## Malic enzyme (tme) in Rhizobium favelukesii [W6RBT5]

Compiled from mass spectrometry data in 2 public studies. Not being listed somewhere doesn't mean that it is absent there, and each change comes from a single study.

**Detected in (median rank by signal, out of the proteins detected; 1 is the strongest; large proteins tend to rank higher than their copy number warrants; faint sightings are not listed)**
cultured cells — rank 270 of 3300 (1 study)

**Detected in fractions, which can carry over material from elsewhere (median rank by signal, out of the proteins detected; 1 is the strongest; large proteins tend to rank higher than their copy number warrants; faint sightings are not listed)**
cultured cells, membranes — rank 200 of 2800 (1 study)
cultured cells, cytosol — rank 380 of 1800 (1 study)